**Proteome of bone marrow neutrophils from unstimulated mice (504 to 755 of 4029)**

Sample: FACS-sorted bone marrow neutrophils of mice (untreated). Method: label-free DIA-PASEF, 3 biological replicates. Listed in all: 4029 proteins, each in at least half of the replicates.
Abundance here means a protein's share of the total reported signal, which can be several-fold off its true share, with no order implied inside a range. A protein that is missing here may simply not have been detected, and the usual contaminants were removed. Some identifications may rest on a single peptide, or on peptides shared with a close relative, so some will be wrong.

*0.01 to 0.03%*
{"gene_name": "Acaa1a", "accession": "Q921H8", "description": "3-ketoacyl-CoA thiolase A, peroxisomal"}
{"gene_name": "Acadl", "accession": "P51174", "description": "Long-chain specific acyl-CoA dehydrogenase, mitochondrial"}
{"gene_name": "Acin1", "accession": "Q9JIX8", "description": "Apoptotic chromatin condensation inducer in the nucleus"}
{"gene_name": "Acp1", "accession": "Q9D358", "description": "Low molecular weight phosphotyrosine protein phosphatase"}
{"gene_name": "Acsl1", "accession": "P41216", "description": "Long-chain-fatty-acid--CoA ligase 1"}
{"gene_name": "Add1", "accession": "Q9QYC0", "description": "Alpha-adducin"}
{"gene_name": "Adss2", "accession": "P46664", "description": "Adenylosuccinate synthetase isozyme 2"}
{"gene_name": "Agpat2", "accession": "Q8K3K7", "description": "1-acyl-sn-glycerol-3-phosphate acyltransferase beta"}
{"gene_name": "Aldh9a1", "accession": "Q9JLJ2", "description": "4-trimethylaminobutyraldehyde dehydrogenase"}
{"gene_name": "Alox5", "accession": "P48999", "description": "Polyunsaturated fatty acid 5-lipoxygenase"}
{"gene_name": "Ankrd13a", "accession": "Q80UP5", "description": "Ankyrin repeat domain-containing protein 13A"}
{"gene_name": "Api5", "accession": "O35841", "description": "Apoptosis inhibitor 5"}
{"gene_name": "Arhgap45", "accession": "Q3TBD2", "description": "Rho GTPase-activating protein 45"}
{"gene_name": "Arhgef2", "accession": "Q60875", "description": "Rho guanine nucleotide exchange factor 2"}
{"gene_name": "Arl6ip5", "accession": "Q8R5J9", "description": "PRA1 family protein 3"}
{"gene_name": "Atg7", "accession": "Q9D906", "description": "Ubiquitin-like modifier-activating enzyme ATG7"}
{"gene_name": "Atox1", "accession": "O08997", "description": "Copper transport protein ATOX1"}
{"gene_name": "Atp11b", "accession": "Q6DFW5", "description": "Phospholipid-transporting ATPase IF"}
{"gene_name": "Atp1a1", "accession": "Q8VDN2", "description": "Sodium/potassium-transporting ATPase subunit alpha-1"}
{"gene_name": "Atp1b3", "accession": "P97370", "description": "Sodium/potassium-transporting ATPase subunit beta-3"}
{"gene_name": "Atp5f1c", "accession": "Q91VR2", "description": "ATP synthase F(1) complex subunit gamma, mitochondrial"}
{"gene_name": "Atp5me", "accession": "Q06185", "description": "ATP synthase F(0) complex subunit e, mitochondrial"}
{"gene_name": "Atp5mf", "accession": "P56135", "description": "ATP synthase F(0) complex subunit f, mitochondrial"}
{"gene_name": "Atp5pf", "accession": "P97450", "description": "ATP synthase peripheral stalk subunit F6, mitochondrial"}
{"gene_name": "Atp5po", "accession": "Q9DB20", "description": "ATP synthase peripheral stalk subunit OSCP, mitochondrial"}
{"gene_name": "B4galnt1", "accession": "Q09200", "description": "Beta-1,4 N-acetylgalactosaminyltransferase 1"}
{"gene_name": "Brd3", "accession": "Q8K2F0", "description": "Bromodomain-containing protein 3"}
{"gene_name": "Bst1", "accession": "Q64277", "description": "ADP-ribosyl cyclase/cyclic ADP-ribose hydrolase 2"}
{"gene_name": "Bub3", "accession": "Q9WVA3", "description": "Mitotic checkpoint protein BUB3"}
{"gene_name": "Cand1", "accession": "Q6ZQ38", "description": "Cullin-associated NEDD8-dissociated protein 1"}
{"gene_name": "Cast", "accession": "P51125", "description": "Calpastatin"}
{"gene_name": "Cavin1", "accession": "O54724", "description": "Caveolae-associated protein 1"}
{"gene_name": "Cbfb", "accession": "Q08024", "description": "Core-binding factor subunit beta"}
{"gene_name": "Ccdc88b", "accession": "Q4QRL3", "description": "Coiled-coil domain-containing protein 88B"}
{"gene_name": "Cct2", "accession": "P80314", "description": "T-complex protein 1 subunit beta"}
{"gene_name": "Cct4", "accession": "P80315", "description": "T-complex protein 1 subunit delta"}
{"gene_name": "Cct5", "accession": "P80316", "description": "T-complex protein 1 subunit epsilon"}
{"gene_name": "Cndp2", "accession": "Q9D1A2", "description": "Cytosolic non-specific dipeptidase"}
{"gene_name": "Cnpy2", "accession": "Q9QXT0", "description": "Protein canopy homolog 2"}
{"gene_name": "Copa", "accession": "Q8CIE6", "description": "Coatomer subunit alpha"}
{"gene_name": "Cpne1", "accession": "Q8C166", "description": "Copine-1"}
{"gene_name": "Cpne2", "accession": "P59108", "description": "Copine-2"}
{"gene_name": "Creg1", "accession": "O88668", "description": "Protein CREG1"}
{"gene_name": "Crkl", "accession": "P47941", "description": "Crk-like protein"}
{"gene_name": "Crlf3", "accession": "Q9Z2L7", "description": "Cytokine receptor-like factor 3"}
{"gene_name": "Cs", "accession": "Q9CZU6", "description": "Citrate synthase, mitochondrial"}
{"gene_name": "Dctn2", "accession": "Q99KJ8", "description": "Dynactin subunit 2"}
{"gene_name": "Ddx17", "accession": "Q501J6", "description": "Probable ATP-dependent RNA helicase DDX17"}
{"gene_name": "Dock2", "accession": "Q8C3J5", "description": "Dedicator of cytokinesis protein 2"}
{"gene_name": "Dock8", "accession": "Q8C147", "description": "Dedicator of cytokinesis protein 8"}
{"gene_name": "Dync1h1", "accession": "Q9JHU4", "description": "Cytoplasmic dynein 1 heavy chain 1"}
{"gene_name": "Eif1", "accession": "P48024", "description": "Eukaryotic translation initiation factor 1"}
{"gene_name": "Eif2s1", "accession": "Q6ZWX6", "description": "Eukaryotic translation initiation factor 2 subunit 1"}
{"gene_name": "Eif2s3x", "accession": "Q9Z0N1", "description": "Eukaryotic translation initiation factor 2 subunit 3, X-linked"}
{"gene_name": "Eif3a", "accession": "P23116", "description": "Eukaryotic translation initiation factor 3 subunit A"}
{"gene_name": "Eif3c", "accession": "Q8R1B4", "description": "Eukaryotic translation initiation factor 3 subunit C"}
{"gene_name": "Eif3j1/Eif3j2", "accession": "Q3UGC7", "description": "Eukaryotic translation initiation factor 3 subunit J-A"}
{"gene_name": "Eif6", "accession": "O55135", "description": "Eukaryotic translation initiation factor 6"}
{"gene_name": "Emd", "accession": "O08579", "description": "Emerin"}
{"gene_name": "Erp44", "accession": "Q9D1Q6", "description": "Endoplasmic reticulum resident protein 44"}
{"gene_name": "Esd", "accession": "Q9R0P3", "description": "S-formylglutathione hydrolase"}
{"gene_name": "Esyt1", "accession": "Q3U7R1", "description": "Extended synaptotagmin-1"}
{"gene_name": "Etfb", "accession": "Q9DCW4", "description": "Electron transfer flavoprotein subunit beta"}
{"gene_name": "Evi2b", "accession": "Q8VD58", "description": "Protein EVI2B"}
{"gene_name": "F5", "accession": "O88783", "description": "Coagulation factor V"}
{"gene_name": "Fbl", "accession": "P35550", "description": "rRNA 2'-O-methyltransferase fibrillarin"}
{"gene_name": "Flnb", "accession": "Q80X90", "description": "Filamin-B"}
{"gene_name": "Fubp1", "accession": "Q91WJ8", "description": "Far upstream element-binding protein 1"}
{"gene_name": "G3bp1", "accession": "P97855", "description": "Ras GTPase-activating protein-binding protein 1"}
{"gene_name": "Gar1", "accession": "Q9CY66", "description": "H/ACA ribonucleoprotein complex subunit 1"}
{"gene_name": "Ggh", "accession": "Q9Z0L8", "description": "Gamma-glutamyl hydrolase"}
{"gene_name": "Glo1", "accession": "Q9CPU0", "description": "Lactoylglutathione lyase"}
{"gene_name": "Glud1", "accession": "P26443", "description": "Glutamate dehydrogenase 1, mitochondrial"}
{"gene_name": "Glyr1", "accession": "Q922P9", "description": "Cytokine-like nuclear factor N-PAC"}
{"gene_name": "Gnb1", "accession": "P62874", "description": "Guanine nucleotide-binding protein G(I)/G(S)/G(T) subunit beta-1"}
{"gene_name": "Gng12", "accession": "Q9DAS9", "description": "Guanine nucleotide-binding protein G(I)/G(S)/G(O) subunit gamma-12"}
{"gene_name": "Gpsm3", "accession": "Q3U1Z5", "description": "G-protein-signaling modulator 3"}
{"gene_name": "Grn", "accession": "P28798", "description": "Progranulin"}
{"gene_name": "Gstp1", "accession": "P19157", "description": "Glutathione S-transferase P 1"}
{"gene_name": "Gtf2f2", "accession": "Q8R0A0", "description": "General transcription factor IIF subunit 2"}
{"gene_name": "Hadhb", "accession": "Q99JY0", "description": "Trifunctional enzyme subunit beta, mitochondrial"}
{"gene_name": "Hmgb3", "accession": "O54879", "description": "High mobility group protein B3"}
{"gene_name": "Hpcal1", "accession": "P62748", "description": "Hippocalcin-like protein 1"}
{"gene_name": "Hsd17b10", "accession": "O08756", "description": "3-hydroxyacyl-CoA dehydrogenase type-2"}
{"gene_name": "Hspd1", "accession": "P63038", "description": "60 kDa heat shock protein, mitochondrial"}
{"gene_name": "Hyou1", "accession": "Q9JKR6", "description": "Hypoxia up-regulated protein 1"}
{"gene_name": "Idh1", "accession": "O88844", "description": "Isocitrate dehydrogenase [NADP] cytoplasmic"}
{"gene_name": "Idh2", "accession": "P54071", "description": "Isocitrate dehydrogenase [NADP], mitochondrial"}
{"gene_name": "Ilk", "accession": "O55222", "description": "Scaffold protein ILK"}
{"gene_name": "Impa1", "accession": "O55023", "description": "Inositol monophosphatase 1"}
{"gene_name": "Itgal", "accession": "P24063", "description": "Integrin alpha-L"}
{"gene_name": "Kpnb1", "accession": "P70168", "description": "Importin subunit beta-1"}
{"gene_name": "Krt19", "accession": "P19001", "description": "Keratin, type I cytoskeletal 19"}
{"gene_name": "Krt7", "accession": "Q9DCV7", "description": "Keratin, type II cytoskeletal 7"}
{"gene_name": "Lamp1", "accession": "P11438", "description": "Lysosome-associated membrane glycoprotein 1"}
{"gene_name": "Lamtor1", "accession": "Q9CQ22", "description": "Ragulator complex protein LAMTOR1"}
{"gene_name": "Lbp", "accession": "Q61805", "description": "Lipopolysaccharide-binding protein"}
{"gene_name": "Ldhb", "accession": "P16125", "description": "L-lactate dehydrogenase B chain"}
{"gene_name": "Lgals1", "accession": "P16045", "description": "Galectin-1"}
{"gene_name": "Lman2", "accession": "Q9DBH5", "description": "Vesicular integral-membrane protein VIP36"}
{"gene_name": "Lmna", "accession": "P48678", "description": "Prelamin-A/C"}
{"gene_name": "Lpcat2", "accession": "Q8BYI6", "description": "Lysophosphatidylcholine acyltransferase 2"}
{"gene_name": "Lrrfip1", "accession": "Q3UZ39", "description": "Leucine-rich repeat flightless-interacting protein 1"}
{"gene_name": "Luc7l2", "accession": "Q7TNC4", "description": "Putative RNA-binding protein Luc7-like 2"}
{"gene_name": "Lypla1", "accession": "P97823", "description": "Acyl-protein thioesterase 1"}
{"gene_name": "Man2b1", "accession": "O09159", "description": "Lysosomal alpha-mannosidase"}
{"gene_name": "Manf", "accession": "Q9CXI5", "description": "Mesencephalic astrocyte-derived neurotrophic factor"}
{"gene_name": "Mapk1", "accession": "P63085", "description": "Mitogen-activated protein kinase 1"}
{"gene_name": "Mapk15", "accession": "Q80Y86", "description": "Mitogen-activated protein kinase 15"}
{"gene_name": "Mapre1", "accession": "Q61166", "description": "Microtubule-associated protein RP/EB family member 1"}
{"gene_name": "Mars1", "accession": "Q68FL6", "description": "Methionine--tRNA ligase, cytoplasmic"}
{"gene_name": "Mbnl2/Mbnl1", "accession": "Q8C181", "description": "Muscleblind-like protein 2"}
{"gene_name": "Mettl9", "accession": "Q9EPL4", "description": "Protein-L-histidine N-pros-methyltransferase"}
{"gene_name": "Mmp25", "accession": "Q3U435", "description": "Matrix metalloproteinase-25"}
{"gene_name": "Mob4", "accession": "Q6PEB6", "description": "MOB-like protein phocein"}
{"gene_name": "Mta2", "accession": "Q9R190", "description": "Metastasis-associated protein MTA2"}
{"gene_name": "Myo1g", "accession": "Q5SUA5", "description": "Unconventional myosin-Ig"}
{"gene_name": "Nadk", "accession": "P58058", "description": "NAD kinase"}
{"gene_name": "Nans", "accession": "Q99J77", "description": "N-acetylneuraminate-9-phosphate synthase"}
{"gene_name": "Napa", "accession": "Q9DB05", "description": "Alpha-soluble NSF attachment protein"}
{"gene_name": "Ndufab1", "accession": "Q9CR21", "description": "Acyl carrier protein, mitochondrial"}
{"gene_name": "Nedd8", "accession": "P29595", "description": "Ubiquitin-like protein NEDD8"}
{"gene_name": "Nhsl2", "accession": "B1AXH1", "description": "NHS-like protein 2"}
{"gene_name": "Npepps", "accession": "Q11011", "description": "Puromycin-sensitive aminopeptidase"}
{"gene_name": "Npm1", "accession": "Q61937", "description": "Nucleophosmin"}
{"gene_name": "Nucb2", "accession": "P81117", "description": "Nucleobindin-2"}
{"gene_name": "Numa1", "accession": "E9Q7G0", "description": "Nuclear mitotic apparatus protein 1"}
{"gene_name": "Pa2g4", "accession": "P50580", "description": "Proliferation-associated protein 2G4"}
{"gene_name": "Pabpn1", "accession": "Q8CCS6", "description": "Polyadenylate-binding protein 2"}
{"gene_name": "Pafah1b2", "accession": "Q61206", "description": "Platelet-activating factor acetylhydrolase IB subunit alpha2"}
{"gene_name": "Parvg", "accession": "Q9ERD8", "description": "Gamma-parvin"}
{"gene_name": "Pde2a", "accession": "Q922S4", "description": "cGMP-dependent 3',5'-cyclic phosphodiesterase"}
{"gene_name": "Pdia4", "accession": "P08003", "description": "Protein disulfide-isomerase A4"}
{"gene_name": "Pfdn1", "accession": "Q9CWM4", "description": "Prefoldin subunit 1"}
{"gene_name": "Pfdn2", "accession": "O70591", "description": "Prefoldin subunit 2"}
{"gene_name": "Phb1", "accession": "P67778", "description": "Prohibitin 1"}
{"gene_name": "Phgdh", "accession": "Q61753", "description": "D-3-phosphoglycerate dehydrogenase"}
{"gene_name": "Plcg2", "accession": "Q8CIH5", "description": "1-phosphatidylinositol 4,5-bisphosphate phosphodiesterase gamma-2"}
{"gene_name": "Plin3", "accession": "Q9DBG5", "description": "Perilipin-3"}
{"gene_name": "Por", "accession": "P37040", "description": "NADPH--cytochrome P450 reductase"}
{"gene_name": "Ppp1r12a", "accession": "Q9DBR7", "description": "Protein phosphatase 1 regulatory subunit 12A"}
{"gene_name": "Prdx3", "accession": "P20108", "description": "Thioredoxin-dependent peroxide reductase, mitochondrial"}
{"gene_name": "Prdx4", "accession": "O08807", "description": "Peroxiredoxin-4"}
{"gene_name": "Preb", "accession": "Q9WUQ2", "description": "Guanine nucleotide-exchange factor SEC12"}
{"gene_name": "Prkcd", "accession": "P28867", "description": "Protein kinase C delta type"}
{"gene_name": "Prpf19", "accession": "Q99KP6", "description": "Pre-mRNA-processing factor 19"}
{"gene_name": "Psip1", "accession": "Q99JF8", "description": "PC4 and SFRS1-interacting protein"}
{"gene_name": "Psma5", "accession": "Q9Z2U1", "description": "Proteasome subunit alpha type-5"}
{"gene_name": "Psmb1", "accession": "O09061", "description": "Proteasome subunit beta type-1"}
{"gene_name": "Psmb4", "accession": "P99026", "description": "Proteasome subunit beta type-4"}
{"gene_name": "Psmb6", "accession": "Q60692", "description": "Proteasome subunit beta type-6"}
{"gene_name": "Psmd14", "accession": "O35593", "description": "26S proteasome non-ATPase regulatory subunit 14"}
{"gene_name": "Ptgr1", "accession": "Q91YR9", "description": "Prostaglandin reductase 1"}
{"gene_name": "Ptpa", "accession": "P58389", "description": "Serine/threonine-protein phosphatase 2A activator"}
{"gene_name": "Ptpn1", "accession": "P35821", "description": "Tyrosine-protein phosphatase non-receptor type 1"}
{"gene_name": "Rab18", "accession": "P35293", "description": "Ras-related protein Rab-18"}
{"gene_name": "Rab21", "accession": "P35282", "description": "Ras-related protein Rab-21"}
{"gene_name": "Rab31", "accession": "Q921E2", "description": "Ras-related protein Rab-31"}
{"gene_name": "Rab32", "accession": "Q9CZE3", "description": "Ras-related protein Rab-32"}
{"gene_name": "Rab4b", "accession": "Q91ZR1", "description": "Ras-related protein Rab-4B"}
{"gene_name": "Ralb", "accession": "Q9JIW9", "description": "Ras-related protein Ral-B"}
{"gene_name": "Rassf2", "accession": "Q8BMS9", "description": "Ras association domain-containing protein 2"}
{"gene_name": "Rbm39", "accession": "Q8VH51", "description": "RNA-binding protein 39"}
{"gene_name": "Rcc1", "accession": "Q8VE37", "description": "Regulator of chromosome condensation"}
{"gene_name": "Rnh1", "accession": "Q91VI7", "description": "Ribonuclease inhibitor"}
{"gene_name": "Rnps1", "accession": "Q99M28", "description": "RNA-binding protein with serine-rich domain 1"}
{"gene_name": "Rpia", "accession": "P47968", "description": "Ribose-5-phosphate isomerase"}
{"gene_name": "Rpl10", "accession": "Q6ZWV3", "description": "Large ribosomal subunit protein uL16"}
{"gene_name": "Rpl13", "accession": "P47963", "description": "Large ribosomal subunit protein eL13"}
{"gene_name": "Rpl13a", "accession": "P19253", "description": "Large ribosomal subunit protein uL13"}
{"gene_name": "Rpl15", "accession": "Q9CZM2", "description": "Large ribosomal subunit protein eL15"}
{"gene_name": "Rpl19", "accession": "P84099", "description": "Large ribosomal subunit protein eL19"}
{"gene_name": "Rpl23", "accession": "P62830", "description": "Large ribosomal subunit protein uL14"}
{"gene_name": "Rpl26", "accession": "P61255", "description": "Large ribosomal subunit protein uL24"}
{"gene_name": "Rpl35", "accession": "Q6ZWV7", "description": "Large ribosomal subunit protein uL29"}
{"gene_name": "Rplp2", "accession": "P99027", "description": "Large ribosomal subunit protein P2"}
{"gene_name": "Rpn2", "accession": "Q9DBG6", "description": "Dolichyl-diphosphooligosaccharide--protein glycosyltransferase subunit 2"}
{"gene_name": "Rps19", "accession": "Q9CZX8", "description": "Small ribosomal subunit protein eS19"}
{"gene_name": "Rps2", "accession": "P25444", "description": "Small ribosomal subunit protein uS5"}
{"gene_name": "Rps25", "accession": "P62852", "description": "Small ribosomal subunit protein eS25"}
{"gene_name": "Rps27", "accession": "Q6ZWU9", "description": "Small ribosomal subunit protein eS27"}
{"gene_name": "Rps4x", "accession": "P62702", "description": "Small ribosomal subunit protein eS4"}
{"gene_name": "Rps7", "accession": "P62082", "description": "Small ribosomal subunit protein eS7"}
{"gene_name": "Rsu1", "accession": "Q01730", "description": "Ras suppressor protein 1"}
{"gene_name": "Ruvbl2", "accession": "Q9WTM5", "description": "RuvB-like 2"}
{"gene_name": "S100a10", "accession": "P08207", "description": "Protein S100-A10"}
{"gene_name": "S100a13", "accession": "P97352", "description": "Protein S100-A13"}
{"gene_name": "Safb", "accession": "D3YXK2", "description": "Scaffold attachment factor B1"}
{"gene_name": "Sash3", "accession": "Q8K352", "description": "SAM and SH3 domain-containing protein 3"}
{"gene_name": "Sec13", "accession": "Q9D1M0", "description": "Protein SEC13 homolog"}
{"gene_name": "Sec22b", "accession": "O08547", "description": "Vesicle-trafficking protein SEC22b"}
{"gene_name": "Selenof", "accession": "Q9ERR7", "description": "Selenoprotein F"}
{"gene_name": "Septin2", "accession": "P42208", "description": "Septin-2"}
{"gene_name": "Septin7", "accession": "O55131", "description": "Septin-7"}
{"gene_name": "Sf1", "accession": "Q64213", "description": "Splicing factor 1"}
{"gene_name": "Sf3b1", "accession": "Q99NB9", "description": "Splicing factor 3B subunit 1"}
{"gene_name": "Sf3b3", "accession": "Q921M3", "description": "Splicing factor 3B subunit 3"}
{"gene_name": "Sipa1", "accession": "P46062", "description": "Signal-induced proliferation-associated protein 1"}
{"gene_name": "Sirpa", "accession": "P97797", "description": "Tyrosine-protein phosphatase non-receptor type substrate 1"}
{"gene_name": "Slc25a11", "accession": "Q9CR62", "description": "Mitochondrial 2-oxoglutarate/malate carrier protein"}
{"gene_name": "Slc25a24", "accession": "Q8BMD8", "description": "Mitochondrial adenyl nucleotide antiporter SLC25A24"}
{"gene_name": "Slc25a3", "accession": "Q8VEM8", "description": "Solute carrier family 25 member 3"}
{"gene_name": "Smarca5", "accession": "Q91ZW3", "description": "SWI/SNF-related matrix-associated actin-dependent regulator of chromatin subfamily A member 5"}
{"gene_name": "Smarcc2", "accession": "Q6PDG5", "description": "SWI/SNF complex subunit SMARCC2"}
{"gene_name": "Snap23", "accession": "O09044", "description": "Synaptosomal-associated protein 23"}
{"gene_name": "Snd1", "accession": "Q78PY7", "description": "Staphylococcal nuclease domain-containing protein 1"}
{"gene_name": "Snrpc", "accession": "Q62241", "description": "U1 small nuclear ribonucleoprotein C"}
{"gene_name": "Snrpd1", "accession": "P62315", "description": "Small nuclear ribonucleoprotein Sm D1"}
{"gene_name": "Snrpd2", "accession": "P62317", "description": "Small nuclear ribonucleoprotein Sm D2"}
{"gene_name": "Snrpg", "accession": "P62309", "description": "Small nuclear ribonucleoprotein G"}
{"gene_name": "Snu13", "accession": "Q9D0T1", "description": "NHP2-like protein 1"}
{"gene_name": "Spn", "accession": "P15702", "description": "Leukosialin"}
{"gene_name": "Srm", "accession": "Q64674", "description": "Spermidine synthase"}
{"gene_name": "Srrm2", "accession": "Q8BTI8", "description": "Serine/arginine repetitive matrix protein 2"}
{"gene_name": "Ssr1", "accession": "Q9CY50", "description": "Translocon-associated protein subunit alpha"}
{"gene_name": "Stat1", "accession": "P42225", "description": "Signal transducer and activator of transcription 1"}
{"gene_name": "Stfa2", "accession": "P35174", "description": "Stefin-2"}
{"gene_name": "Stim1", "accession": "P70302", "description": "Stromal interaction molecule 1"}
{"gene_name": "Stk26", "accession": "Q99JT2", "description": "Serine/threonine-protein kinase 26"}
{"gene_name": "Stk3", "accession": "Q9JI10", "description": "Serine/threonine-protein kinase 3"}
{"gene_name": "Stmn1", "accession": "P54227", "description": "Stathmin"}
{"gene_name": "Stx11", "accession": "Q9D3G5", "description": "Syntaxin-11"}
{"gene_name": "Stxbp2", "accession": "Q64324", "description": "Syntaxin-binding protein 2"}
{"gene_name": "Tbcd", "accession": "Q8BYA0", "description": "Tubulin-specific chaperone D"}
{"gene_name": "Tcn2", "accession": "O88968", "description": "Transcobalamin-2"}
{"gene_name": "Thrap3", "accession": "Q569Z6", "description": "Thyroid hormone receptor-associated protein 3"}
{"gene_name": "Tial1", "accession": "P70318", "description": "Nucleolysin TIAR"}
{"gene_name": "Tmx3", "accession": "Q8BXZ1", "description": "Protein disulfide-isomerase TMX3"}
{"gene_name": "Tor1aip1", "accession": "Q921T2", "description": "Torsin-1A-interacting protein 1"}
{"gene_name": "Tpd52", "accession": "Q62393", "description": "Tumor protein D52"}
{"gene_name": "Tpm1", "accession": "P58771", "description": "Tropomyosin alpha-1 chain"}
{"gene_name": "Tpr", "accession": "F6ZDS4", "description": "Nucleoprotein TPR"}
{"gene_name": "Tra2b", "accession": "P62996", "description": "Transformer-2 protein homolog beta"}
{"gene_name": "Tufm", "accession": "Q8BFR5", "description": "Elongation factor Tu, mitochondrial"}
{"gene_name": "Txndc17", "accession": "Q9CQM5", "description": "Thioredoxin domain-containing protein 17"}
{"gene_name": "Ube2i", "accession": "P63280", "description": "SUMO-conjugating enzyme UBC9"}
{"gene_name": "Ufm1", "accession": "P61961", "description": "Ubiquitin-fold modifier 1"}
{"gene_name": "Uggt1", "accession": "Q6P5E4", "description": "UDP-glucose:glycoprotein glucosyltransferase 1"}
{"gene_name": "Uqcrfs1", "accession": "Q9CR68", "description": "Cytochrome b-c1 complex subunit Rieske, mitochondrial"}
{"gene_name": "Uqcrh", "accession": "P99028", "description": "Cytochrome b-c1 complex subunit 6, mitochondrial"}
{"gene_name": "Usp14", "accession": "Q9JMA1", "description": "Ubiquitin carboxyl-terminal hydrolase 14"}
{"gene_name": "Vav1", "accession": "P27870", "description": "Proto-oncogene vav"}
{"gene_name": "Vdac1", "accession": "Q60932", "description": "Non-selective voltage-gated ion channel VDAC1"}
{"gene_name": "Vps29", "accession": "Q9QZ88", "description": "Vacuolar protein sorting-associated protein 29"}
{"gene_name": "Vps4b", "accession": "P46467", "description": "Vacuolar protein sorting-associated protein 4B"}
{"gene_name": "Wasf2", "accession": "Q8BH43", "description": "Actin-binding protein WASF2"}
{"gene_name": "Xdh", "accession": "Q00519", "description": "Xanthine dehydrogenase/oxidase"}
{"gene_name": "Ybx1", "accession": "P62960", "description": "Y-box-binding protein 1"}
{"gene_name": "Ywhah", "accession": "P68510", "description": "14-3-3 protein eta"}
{"gene_name": "Ywhaq", "accession": "P68254", "description": "14-3-3 protein theta"}
{"gene_name": "Zmpste24", "accession": "Q80W54", "description": "CAAX prenyl protease 1 homolog"}
{"gene_name": "Znf207", "accession": "Q9JMD0", "description": "BUB3-interacting and GLEBS motif-containing protein ZNF207"}